5573778 – Staphylococcal nuclease domain-containing protein in Aedes aegypti

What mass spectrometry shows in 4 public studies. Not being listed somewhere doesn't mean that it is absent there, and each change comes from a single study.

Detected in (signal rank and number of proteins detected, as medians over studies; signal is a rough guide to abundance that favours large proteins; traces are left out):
• midgut — rank 31 of 2900 (1 study)
• embryo (Aedes aegypti with Wolbachia pipientis) — rank 19 of 1000 (1 study)
• testis (Aedes aegypti with Wolbachia pipientis) — rank 120 of 2400 (1 study)
• larva — rank 170 of 860 (1 study)
• Aag-2 cells — rank 240 of 1400 (1 study)
• Aag-2 cells (Aedes aegypti with Chikungunya virus) — rank 230 of 1300 (1 study)
• adult female — rank 210 of 450 (1 study)

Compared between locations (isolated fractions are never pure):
• early embryo vs testis, in Aedes aegypti: 2.4x higher (n=3)